# Mus musculus Ang4 Angiogenin-4

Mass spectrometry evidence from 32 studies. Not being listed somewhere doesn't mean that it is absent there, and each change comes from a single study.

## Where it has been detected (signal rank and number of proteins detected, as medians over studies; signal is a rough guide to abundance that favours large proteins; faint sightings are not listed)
- Paneth cells | rank 71 of 4600 (1 study)
- Paneth cells (Mus musculus with Salmonella enterica) | rank 84 of 4600 (1 study)
- small intestine | rank 330 of 6900 (1 study)
- colonic mucus | rank 160 of 1500 (1 study)
- colon epithelial cells | rank 600 of 4700 (3 studies, 470 to 2500)
- colon | rank 610 of 3300 (6 studies, 260 to 2700)
- intestinal crypts | rank 680 of 4100 (1 study)
- intestinal organoids | rank 780 of 4600 (3 studies, 380 to 1300)
- intestine | rank 1200 of 7600 (3 studies, 760 to 4900)
- small intestine epithelium | rank 920 of 4200 (2 studies, 280 to 1600)
- jejunum | rank 1100 of 5400 (3 studies, 210 to 3300)
- feces (microbial community with Mus musculus) | rank 520 of 750 (1 study)
- ileum | rank 780 of 1600 (3 studies, 550 to 940)
- ileum (Mus musculus with Schistosoma mansoni) | rank 660 of 1100 (1 study)
- cecum | rank 1400 of 4200 (1 study)
- distal colon | rank 2000 of 6000 (1 study)
- intestinal epithelial cells | rank 3200 of 7300 (1 study)
- proximal colon | rank 3400 of 5900 (1 study)
- colon (Mus musculus with Citrobacter rodentium) | rank 3100 of 4700 (1 study)
- colon epithelium (Mus musculus with Citrobacter rodentium) | rank 4000 of 6300 (1 study)

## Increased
- Hpb infection (day 14) vs naive, in control mice, in duodenum of adult MCPT5WT x ST2f/f littermate control mice: 19× (n=4)
- Hpb infection (day 14) vs naive, in mast cell ST2 cKO mice, in duodenum of adult MCPT5Cre x ST2f/f mast cell ST2 conditional knockout mice: 12× (n=4)
- 7 weeks vs 5 weeks after Schistosoma mansoni infection, in paraffin-embedded ileum of female C57BL/6 mice: 17× (n=3)
- hymeglusin vs untreated control, in mouse small intestinal organoids grown in culture: 3.7× (n=3)

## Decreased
- 4 weeks vs 1 week of age, in brain of C57BL/6J mice: 2× (n=9)
- germ-free vs conventional microbiota, in cecum of adult female C57BL/6J mice: 4.8× (n=7)
- DSS-induced colitis vs healthy control, in colon of adult C57BL/6 mice: 2.6× (n=2)
- wild-type Citrobacter rodentium infection vs uninfected, in intestinal epithelial cells isolated from the colon of mice: 8.9× (n=2)
- 4-OHT-induced Cdk8 deletion (Cdk8/19 knockout) vs ethanol vehicle, in small intestinal organoids from VillinCreER T2 Cdk8 flox/flox Cdk19 knockout mice: 1.5× (n=3)